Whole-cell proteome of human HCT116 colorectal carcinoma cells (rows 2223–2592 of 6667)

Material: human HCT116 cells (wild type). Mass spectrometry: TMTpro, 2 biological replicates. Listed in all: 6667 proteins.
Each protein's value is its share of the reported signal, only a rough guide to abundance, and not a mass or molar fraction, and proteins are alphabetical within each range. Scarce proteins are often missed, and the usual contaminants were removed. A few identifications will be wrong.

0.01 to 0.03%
gene	accession	protein
ACADS	P16219	Short-chain specific acyl-CoA dehydrogenase, mitochondrial
ACAT2	Q9BWD1	Acetyl-CoA acetyltransferase, cytosolic
ACSF3	Q4G176	Malonate--CoA ligase ACSF3, mitochondrial
ACSL1	P33121	Long-chain-fatty-acid--CoA ligase 1
ACTR10	Q9NZ32	Actin-related protein 10
ADNP2	Q6IQ32	Activity-dependent neuroprotector homeobox protein 2
ADRM1	Q16186	Proteasomal ubiquitin receptor ADRM1
ALDH4A1	P30038	Delta-1-pyrroline-5-carboxylate dehydrogenase, mitochondrial
AMPD2	Q01433	AMP deaminase 2
ANAPC4	Q9UJX5	Anaphase-promoting complex subunit 4
ANK3	Q12955	Ankyrin-3
ANKLE2	Q86XL3	Ankyrin repeat and LEM domain-containing protein 2
ARFGEF1	Q9Y6D6	Brefeldin A-inhibited guanine nucleotide-exchange protein 1
ARHGAP17	Q68EM7	Rho GTPase-activating protein 17
ARHGAP5	Q13017	Rho GTPase-activating protein 5
ASRGL1	Q7L266	Isoaspartyl peptidase/L-asparaginase
ATG5	Q9H1Y0	Autophagy protein 5
ATP2B4	P23634	Plasma membrane calcium-transporting ATPase 4
ATR	Q13535	Serine/threonine-protein kinase ATR
BCAT2	O15382	Branched-chain-amino-acid aminotransferase, mitochondrial
BNIP1	Q12981	Vesicle transport protein SEC20
BRD4	O60885	Bromodomain-containing protein 4
CAPZA2	P47755	F-actin-capping protein subunit alpha-2
CBX8	Q9HC52	Chromobox protein homolog 8
CCDC51	Q96ER9	Mitochondrial potassium channel
CCDC6	Q16204	Coiled-coil domain-containing protein 6
CD47	Q08722	Leukocyte surface antigen CD47
CDC42BPA	Q5VT25	Serine/threonine-protein kinase MRCK alpha
CDYL	Q9Y232	Chromodomain Y-like protein
CGN	Q9P2M7	Cingulin
CHCHD3	Q9NX63	MICOS complex subunit MIC19
CLPB	Q9H078	Mitochondrial disaggregase
CMPK1	P30085	UMP-CMP kinase
CNOT3	O75175	CCR4-NOT transcription complex subunit 3
COL3A1	P02461	Collagen alpha-1(III) chain
COPZ1	P61923	Coatomer subunit zeta-1
DDHD1	Q8NEL9	Phospholipase DDHD1
DDI2	Q5TDH0	Protein DDI1 homolog 2
DDX19A	Q9NUU7	ATP-dependent RNA helicase DDX19A
DENND4C	Q5VZ89	DENN domain-containing protein 4C
DHODH	Q02127	Dihydroorotate dehydrogenase (quinone), mitochondrial
DHRS7	Q9Y394	Dehydrogenase/reductase SDR family member 7
DOCK1	Q14185	Dedicator of cytokinesis protein 1
DPP9	Q86TI2	Dipeptidyl peptidase 9
DPYSL3	Q14195	Dihydropyrimidinase-related protein 3
ECI1	P42126	Enoyl-CoA delta isomerase 1, mitochondrial
EMC1	Q8N766	ER membrane protein complex subunit 1
ENOSF1	Q7L5Y1	Mitochondrial enolase superfamily member 1
ERCC2	P18074	General transcription and DNA repair factor IIH helicase subunit XPD
EVPL	Q92817	Envoplakin
EXOC1	Q9NV70	Exocyst complex component 1
EXOC3	O60645	Exocyst complex component 3
EXOSC3	Q9NQT5	Exosome complex component RRP40
EXOSC8	Q96B26	Exosome complex component RRP43
FAM98A	Q8NCA5	Protein FAM98A
FAM98B	Q52LJ0	Protein FAM98B
FARP1	Q9Y4F1	FERM, ARHGEF and pleckstrin domain-containing protein 1
FIS1	Q9Y3D6	Mitochondrial fission 1 protein
FKBP15	Q5T1M5	FK506-binding protein 15
GAMT	Q14353	Guanidinoacetate N-methyltransferase
GCC2	Q8IWJ2	GRIP and coiled-coil domain-containing protein 2
GFM2	Q969S9	Ribosome-releasing factor 2, mitochondrial
GINS3	Q9BRX5	DNA replication complex GINS protein PSF3
GLYR1	Q49A26	Cytokine-like nuclear factor N-PAC
GMFB	P60983	Glia maturation factor beta
GNA13	Q14344	Guanine nucleotide-binding protein subunit alpha-13
GNAI2	P04899	Guanine nucleotide-binding protein G(i) subunit alpha-2
GOLM1	Q8NBJ4	Golgi membrane protein 1
GPD1L	Q8N335	Glycerol-3-phosphate dehydrogenase 1-like protein
GRHL2	Q6ISB3	Grainyhead-like protein 2 homolog
H3C1	P68431	Histone H3.1
HACD3	Q9P035	Very-long-chain (3R)-3-hydroxyacyl-CoA dehydratase 3
HMMR	O75330	Hyaluronan mediated motility receptor
HNRNPLL	Q8WVV9	Heterogeneous nuclear ribonucleoprotein L-like
HPCAL1	P37235	Hippocalcin-like protein 1
INPP1	P49441	Inositol polyphosphate 1-phosphatase
INPP5F	Q9Y2H2	Phosphatidylinositide phosphatase SAC2
INTS11	Q5TA45	Integrator complex subunit 11
INTS4	Q96HW7	Integrator complex subunit 4
ITCH	Q96J02	E3 ubiquitin-protein ligase Itchy homolog
JUND	P17535	Transcription factor JunD
KATNB1	Q9BVA0	Katanin p80 WD40 repeat-containing subunit B1
KLC2	Q9H0B6	Kinesin light chain 2
L2HGDH	Q9H9P8	L-2-hydroxyglutarate dehydrogenase, mitochondrial
LAP3	P28838	Cytosol aminopeptidase
LDLRAP1	Q5SW96	Low density lipoprotein receptor adapter protein 1
LGALS3	P17931	Galectin-3
LHPP	Q9H008	Phospholysine phosphohistidine inorganic pyrophosphate phosphatase
LRSAM1	Q6UWE0	E3 ubiquitin-protein ligase LRSAM1
LSM12	Q3MHD2	Protein LSM12
MCAT	Q8IVS2	Malonyl-CoA-acyl carrier protein transacylase, mitochondrial
MESD	Q14696	LRP chaperone MESD
MET	P08581	Hepatocyte growth factor receptor
MIA2	Q96PC5	Melanoma inhibitory activity protein 2
MICOS13	Q5XKP0	MICOS complex subunit MIC13
MINPP1	Q9UNW1	Multiple inositol polyphosphate phosphatase 1
MOB4	Q9Y3A3	MOB-like protein phocein
MRI1	Q9BV20	Methylthioribose-1-phosphate isomerase
MRPL10	Q7Z7H8	Large ribosomal subunit protein uL10m
MRPL41	Q8IXM3	Large ribosomal subunit protein mL41
MTCH1	Q9NZJ7	Mitochondrial carrier homolog 1
NARS2	Q96I59	Asparaginyl-tRNA synthetase
NCAPD3	P42695	Condensin-2 complex subunit D3
NCBP3	Q53F19	Nuclear cap-binding protein subunit 3
NDC1	Q9BTX1	Nucleoporin NDC1
NDRG1	Q92597	Protein NDRG1
NDUFAB1	O14561	Acyl carrier protein, mitochondrial
NDUFB3	O43676	NADH dehydrogenase [ubiquinone] 1 beta subcomplex subunit 3
NEDD4	P46934	E3 ubiquitin-protein ligase NEDD4
NEK9	Q8TD19	Serine/threonine-protein kinase Nek9
NFS1	Q9Y697	Cysteine desulfurase
NOP53	Q9NZM5	Ribosome biogenesis protein NOP53
NSD2	O96028	Histone-lysine N-methyltransferase NSD2
NTPCR	Q9BSD7	Cancer-related nucleoside-triphosphatase
OTUB1	Q96FW1	Ubiquitin thioesterase OTUB1
PARVA	Q9NVD7	Alpha-parvin
PHF3	Q92576	PHD finger protein 3
PLCG1	P19174	1-phosphatidylinositol 4,5-bisphosphate phosphodiesterase gamma-1
PML	P29590	Protein PML
POLR2C	P19387	DNA-directed RNA polymerase II subunit RPB3
POLR2D	O15514	DNA-directed RNA polymerase II subunit RPB4
PPM1A	P35813	Protein phosphatase 1A
PPP6R1	Q9UPN7	Serine/threonine-protein phosphatase 6 regulatory subunit 1
PRDX4	Q13162	Peroxiredoxin-4
PREPL	Q4J6C6	Prolyl endopeptidase-like
PRKCD	Q05655	Protein kinase C delta type
PRKRA	O75569	Interferon-inducible double-stranded RNA-dependent protein kinase activator A
PSMB6	P28072	Proteasome subunit beta type-6
PSMG1	O95456	Proteasome assembly chaperone 1
PSPH	P78330	Phosphoserine phosphatase
PTGFRN	Q9P2B2	Prostaglandin F2 receptor negative regulator
QRICH1	Q2TAL8	Transcriptional regulator QRICH1
QSER1	Q2KHR3	Glutamine and serine-rich protein 1
RACGAP1	Q9H0H5	Rac GTPase-activating protein 1
RALY	Q9UKM9	RNA-binding protein Raly
RAP1B	P61224	Ras-related protein Rap-1b
RBBP5	Q15291	Retinoblastoma-binding protein 5
RBM15	Q96T37	RNA-binding protein 15
RBM42	Q9BTD8	RNA-binding protein 42
REXO4	Q9GZR2	RNA exonuclease 4
RSBN1L	Q6PCB5	Lysine-specific demethylase RSBN1L
S100A14	Q9HCY8	Protein S100-A14
SCRN1	Q12765	Secernin-1
SEC11A	P67812	Signal peptidase complex catalytic subunit SEC11A
SEC24D	O94855	Protein transport protein Sec24D
SF3B6	Q9Y3B4	Splicing factor 3B subunit 6
SLC16A1	P53985	Monocarboxylate transporter 1
SLC25A1	P53007	Tricarboxylate transport protein, mitochondrial
SLC25A13	Q9UJS0	Electrogenic aspartate/glutamate antiporter SLC25A13, mitochondrial
SLC35B2	Q8TB61	Adenosine 3'-phospho 5'-phosphosulfate transporter 1
SLC38A1	Q9H2H9	Sodium-coupled neutral amino acid symporter 1
SMAP	O00193	Small acidic protein
SNF8	Q96H20	Vacuolar-sorting protein SNF8
SNRPA	P09012	U1 small nuclear ribonucleoprotein A
SNRPA1	P09661	U2 small nuclear ribonucleoprotein A'
SNTB2	Q13425	Beta-2-syntrophin
SNX8	Q9Y5X2	Sorting nexin-8
SPEN	Q96T58	Msx2-interacting protein
SQOR	Q9Y6N5	Sulfide:quinone oxidoreductase, mitochondrial
STRN3	Q13033	Striatin-3
STX18	Q9P2W9	Syntaxin-18
SUN2	Q9UH99	SUN domain-containing protein 2
SURF4	O15260	Surfeit locus protein 4
TASOR2	Q5VWN6	Protein TASOR 2
TBC1D10B	Q4KMP7	TBC1 domain family member 10B
TDP2	O95551	Tyrosyl-DNA phosphodiesterase 2
TERF2	Q15554	Telomeric repeat-binding factor 2
TFB1M	Q8WVM0	Dimethyladenosine transferase 1, mitochondrial
THOC5	Q13769	THO complex subunit 5
TIGAR	Q9NQ88	Fructose-2,6-bisphosphatase TIGAR
TMED2	Q15363	Transmembrane emp24 domain-containing protein 2
TMED9	Q9BVK6	Transmembrane emp24 domain-containing protein 9
TNFRSF10A	O00220	Tumor necrosis factor receptor superfamily member 10A
TOLLIP	Q9H0E2	Toll-interacting protein
UBAC1	Q9BSL1	Ubiquitin-associated domain-containing protein 1
UBAP2	Q5T6F2	Ubiquitin-associated protein 2
UBE3C	Q15386	Ubiquitin-protein ligase E3C
UBR2	Q8IWV8	E3 ubiquitin-protein ligase UBR2
USP19	O94966	Ubiquitin carboxyl-terminal hydrolase 19
USP48	Q86UV5	Ubiquitin carboxyl-terminal hydrolase 48
UTP23	Q9BRU9	rRNA-processing protein UTP23 homolog
UTP3	Q9NQZ2	Something about silencing protein 10
VAPB	O95292	Vesicle-associated membrane protein-associated protein B/C
VKORC1L1	Q8N0U8	Vitamin K epoxide reductase complex subunit 1-like protein 1
VPS35L	Q7Z3J2	VPS35 endosomal protein-sorting factor-like
VPS37B	Q9H9H4	Vacuolar protein sorting-associated protein 37B
VPS45	Q9NRW7	Vacuolar protein sorting-associated protein 45
VPS4B	O75351	Vacuolar protein sorting-associated protein 4B
WDR18	Q9BV38	WD repeat-containing protein 18
WDR45B	Q5MNZ6	WD repeat domain phosphoinositide-interacting protein 3
XPC	Q01831	DNA repair protein complementing XP-C cells

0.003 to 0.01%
gene name	accession	protein name
ABHD14B	Q96IU4	Putative protein-lysine deacylase ABHD14B
ACOT13	Q9NPJ3	Acyl-coenzyme A thioesterase 13
ADD3	Q9UEY8	Gamma-adducin
AFG2B	Q9BVQ7	ATPase family gene 2 protein homolog B
ALG1	Q9BT22	Chitobiosyldiphosphodolichol beta-mannosyltransferase
ANAPC7	Q9UJX3	Anaphase-promoting complex subunit 7
APTX	Q7Z2E3	Aprataxin
ARHGAP1	Q07960	Rho GTPase-activating protein 1
ARHGEF12	Q9NZN5	Rho guanine nucleotide exchange factor 12
ASAP1	Q9ULH1	Arf-GAP with SH3 domain, ANK repeat and PH domain-containing protein 1
ASCC2	Q9H1I8	Activating signal cointegrator 1 complex subunit 2
ASS1	P00966	Argininosuccinate synthase
ATE1	O95260	Arginyl-tRNA--protein transferase 1
ATF7IP	Q6VMQ6	Activating transcription factor 7-interacting protein 1
ATRX	P46100	Transcriptional regulator ATRX
BANF1	O75531	Barrier-to-autointegration factor
BICD2	Q8TD16	Protein bicaudal D homolog 2
BUB1B	O60566	Mitotic checkpoint serine/threonine-protein kinase BUB1 beta
C19orf53	Q9UNZ5	Leydig cell tumor 10 kDa protein homolog
C2orf69	Q8N8R5	Mitochondrial protein C2orf69
CALCOCO2	Q13137	Calcium-binding and coiled-coil domain-containing protein 2
CANT1	Q8WVQ1	Soluble calcium-activated nucleotidase 1
CARHSP1	Q9Y2V2	Calcium-regulated heat-stable protein 1
CBX5	P45973	Chromobox protein homolog 5
CC2D1A	Q6P1N0	Coiled-coil and C2 domain-containing protein 1A
CCDC22	O60826	Coiled-coil domain-containing protein 22
CD151	P48509	CD151 antigen
CDK11B	P21127	Cyclin-dependent kinase 11B
CHID1	Q9BWS9	Chitinase domain-containing protein 1
CLP1	Q92989	Polyribonucleotide 5'-hydroxyl-kinase Clp1
CLTB	P09497	Clathrin light chain B
CNNM3	Q8NE01	Metal transporter CNNM3
CNOT9	Q92600	CCR4-NOT transcription complex subunit 9
CRYBG1	Q9Y4K1	Beta/gamma crystallin domain-containing protein 1
CSTF2	P33240	Cleavage stimulation factor subunit 2
CYB5B	O43169	Cytochrome b5 type B
CYC1	P08574	Cytochrome c1, heme protein, mitochondrial
CYCS	P99999	Cytochrome c
DAZAP1	Q96EP5	DAZ-associated protein 1
DCUN1D5	Q9BTE7	DCN1-like protein 5
DERA	Q9Y315	Deoxyribose-phosphate aldolase
DHX36	Q9H2U1	ATP-dependent DNA/RNA helicase DHX36
DIAPH3	Q9NSV4	Protein diaphanous homolog 3
DUS3L	Q96G46	tRNA-dihydrouridine(47) synthase [NAD(P)(+)]-like
EDF1	O60869	Endothelial differentiation-related factor 1
ELP2	Q6IA86	Elongator complex protein 2
EML3	Q32P44	Echinoderm microtubule-associated protein-like 3
ENDOD1	O94919	Endonuclease domain-containing 1 protein
ENOPH1	Q9UHY7	Enolase-phosphatase E1
EPB41	P11171	Protein 4.1
EPN1	Q9Y6I3	Epsin-1
EWSR1	Q01844	RNA-binding protein EWS
EXOC6B	Q9Y2D4	Exocyst complex component 6B
FAM136A	Q96C01	Protein FAM136A
FER	P16591	Tyrosine-protein kinase Fer
FLOT1	O75955	Flotillin-1
GALNT7	Q86SF2	N-acetylgalactosaminyltransferase 7
GAN	Q9H2C0	Gigaxonin
GIPC1	O14908	PDZ domain-containing protein GIPC1
GNB1	P62873	Guanine nucleotide-binding protein G(I)/G(S)/G(T) subunit beta-1
HEATR6	Q6AI08	HEAT repeat-containing protein 6
HELZ2	Q9BYK8	3'-5' exoribonuclease HELZ2
HMGA2	P52926	High mobility group protein HMGI-C
HMGN2	P05204	Non-histone chromosomal protein HMG-17
HTATIP2	Q9BUP3	Protein HTATIP2
IL18	Q14116	Interleukin-18
IMP4	Q96G21	U3 small nucleolar ribonucleoprotein protein IMP4
INTS13	Q9NVM9	Integrator complex subunit 13
INTS5	Q6P9B9	Integrator complex subunit 5
IRF2BP1	Q8IU81	Interferon regulatory factor 2-binding protein 1
JPT1	Q9UK76	Jupiter microtubule associated homolog 1
KRI1	Q8N9T8	Protein KRI1 homolog
LAD1	O00515	Ladinin-1
LGALS3BP	Q08380	Galectin-3-binding protein
LGALSL	Q3ZCW2	Galectin-related protein
LNPEP	Q9UIQ6	Leucyl-cystinyl aminopeptidase
LPCAT3	Q6P1A2	Lysophospholipid acyltransferase 5
LSM7	Q9UK45	U6 snRNA-associated Sm-like protein LSm7
LTV1	Q96GA3	Protein LTV1 homolog
LYPLAL1	Q5VWZ2	Lysophospholipase-like protein 1
MAP4K4	O95819	Mitogen-activated protein kinase kinase kinase kinase 4
MFN2	O95140	Mitofusin-2
MIOS	Q9NXC5	GATOR2 complex protein MIOS
MRE11	P49959	Double-strand break repair protein MRE11
MRPL20	Q9BYC9	Large ribosomal subunit protein bL20m
MRPL21	Q7Z2W9	Large ribosomal subunit protein bL21m
MRPL4	Q9BYD3	Large ribosomal subunit protein uL4m
MRPS25	P82663	Small ribosomal subunit protein mS25
MRPS35	P82673	Small ribosomal subunit protein mS35
MTPN	P58546	Myotrophin
NCBP2	P52298	Nuclear cap-binding protein subunit 2
NCDN	Q9UBB6	Neurochondrin
NEDD1	Q8NHV4	Protein NEDD1
NFIC	P08651	Nuclear factor 1 C-type
NLRP2	Q9NX02	NACHT, LRR and PYD domains-containing protein 2
NOL10	Q9BSC4	Nucleolar protein 10
NOSIP	Q9Y314	Nitric oxide synthase-interacting protein
NRBP1	Q9UHY1	Nuclear receptor-binding protein
NSDHL	Q15738	Sterol-4-alpha-carboxylate 3-dehydrogenase, decarboxylating
NUDT9	Q9BW91	ADP-ribose pyrophosphatase, mitochondrial
NUP35	Q8NFH5	Nucleoporin NUP35
OCRL	Q01968	Inositol polyphosphate 5-phosphatase OCRL
OGT	O15294	UDP-N-acetylglucosamine--peptide N-acetylglucosaminyltransferase 110 kDa subunit
PAFAH1B3	Q15102	Platelet-activating factor acetylhydrolase IB subunit alpha1
PAK1	Q13153	Serine/threonine-protein kinase PAK 1
PAK4	O96013	Serine/threonine-protein kinase PAK 4
PCMT1	P22061	Protein-L-isoaspartate(D-aspartate) O-methyltransferase
PCYOX1L	Q8NBM8	Prenylcysteine oxidase 1-like
PDCD10	Q9BUL8	Programmed cell death protein 10
PEX5	P50542	Peroxisomal targeting signal 1 receptor
PLRG1	O43660	Pleiotropic regulator 1
POLR2E	P19388	DNA-directed RNA polymerases I, II, and III subunit RPABC1
POLR3A	O14802	DNA-directed RNA polymerase III subunit RPC1
POLR3E	Q9NVU0	DNA-directed RNA polymerase III subunit RPC5
PPP2R1B	P30154	Serine/threonine-protein phosphatase 2A 65 kDa regulatory subunit A beta isoform
PREB	Q9HCU5	Guanine nucleotide-exchange factor SEC12
PTGR2	Q8N8N7	Prostaglandin reductase 2
PXN	P49023	Paxillin
RAB11B	Q15907	Ras-related protein Rab-11B
RAB11FIP1	Q6WKZ4	Rab11 family-interacting protein 1
RAB2A	P61019	Ras-related protein Rab-2A
RAB3B	P20337	Ras-related protein Rab-3B
RAC1	P63000	Ras-related C3 botulinum toxin substrate 1
RANBP3	Q9H6Z4	Ran-binding protein 3
RBM10	P98175	RNA-binding protein 10
RBM22	Q9NW64	Pre-mRNA-splicing factor RBM22
RBM27	Q9P2N5	RNA-binding protein 27
RCL1	Q9Y2P8	RNA 3'-terminal phosphate cyclase-like protein
RMDN3	Q96TC7	Regulator of microtubule dynamics protein 3
RMND5A	Q9H871	E3 ubiquitin-protein transferase RMND5A
RPA2	P15927	Replication protein A 32 kDa subunit
RPS6KA5	O75582	Ribosomal protein S6 kinase alpha-5
RRAS2	P62070	Ras-related protein R-Ras2
RRM2B	Q7LG56	Ribonucleoside-diphosphate reductase subunit M2 B
RRP1	P56182	Ribosomal RNA processing protein 1 homolog A
RRP7A	Q9Y3A4	Ribosomal RNA-processing protein 7 homolog A
S100A11	P31949	Protein S100-A11
SDF4	Q9BRK5	45 kDa calcium-binding protein
SEC13	P55735	Protein SEC13 homolog
SEH1L	Q96EE3	Nucleoporin SEH1
SEL1L	Q9UBV2	Protein sel-1 homolog 1
SENP3	Q9H4L4	Sentrin-specific protease 3
SLC25A6	P12236	ADP/ATP translocase 3
SLC27A6	Q9Y2P4	Long-chain fatty acid transport protein 6
SLC4A1AP	Q9BWU0	Kanadaptin
SOD2	P04179	Superoxide dismutase [Mn], mitochondrial
SPTLC2	O15270	Serine palmitoyltransferase 2
SRPK2	P78362	SRSF protein kinase 2
STK26	Q9P289	Serine/threonine-protein kinase 26
STRN4	Q9NRL3	Striatin-4
STUB1	Q9UNE7	E3 ubiquitin-protein ligase CHIP
STX5	Q13190	Syntaxin-5
SURF6	O75683	Surfeit locus protein 6
TAB1	Q15750	TGF-beta-activated kinase 1 and MAP3K7-binding protein 1
TBC1D24	Q9ULP9	TBC1 domain family member 24
TBL1XR1	Q9BZK7	F-box-like/WD repeat-containing protein TBL1XR1
TBP	P20226	TATA-box-binding protein
TMED5	Q9Y3A6	Transmembrane emp24 domain-containing protein 5
TMTC3	Q6ZXV5	Protein O-mannosyl-transferase TMTC3
TMX3	Q96JJ7	Protein disulfide-isomerase TMX3
TOP3A	Q13472	DNA topoisomerase 3-alpha
TPM4	P67936	Tropomyosin alpha-4 chain
TTI1	O43156	TELO2-interacting protein 1 homolog
U2AF1	Q01081	Splicing factor U2AF 35 kDa subunit
UBE2D2	P62837	Ubiquitin-conjugating enzyme E2 D2
UQCRB	P14927	Cytochrome b-c1 complex subunit 7
VPS25	Q9BRG1	Vacuolar protein-sorting-associated protein 25
VPS50	Q96JG6	Syndetin
VTA1	Q9NP79	Vacuolar protein sorting-associated protein VTA1 homolog
WASL	O00401	Actin nucleation-promoting factor WASL
WBP11	Q9Y2W2	WW domain-binding protein 11
WDR74	Q6RFH5	WD repeat-containing protein 74
YEATS4	O95619	YEATS domain-containing protein 4
YES1	P07947	Tyrosine-protein kinase Yes
YY1	P25490	Transcriptional repressor protein YY1
ZC3H14	Q6PJT7	Zinc finger CCCH domain-containing protein 14
ZMYND8	Q9ULU4	MYND-type zinc finger-containing chromatin reader ZMYND8
ZNF207	O43670	BUB3-interacting and GLEBS motif-containing protein ZNF207
ZNF518B	Q9C0D4	Zinc finger protein 518B